## Putative amino acid permease (SAUSA300_2265), Staphylococcus aureus [A0A0H2XGW1]

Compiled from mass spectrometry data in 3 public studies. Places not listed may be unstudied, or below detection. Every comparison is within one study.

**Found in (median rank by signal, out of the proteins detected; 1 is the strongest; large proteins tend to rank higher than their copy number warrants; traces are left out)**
cultured cells — rank 860 of 1900 (3 studies, 770 to 1100)

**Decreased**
cells of Staphylococcus aureus USA300 LAC grown in TSB | 6 h vs 3 h of growth | 1.9× (n=4)
cells of Staphylococcus aureus USA300 LAC grown in TSB | 16 h vs 3 h of growth | 1.9× (n=4)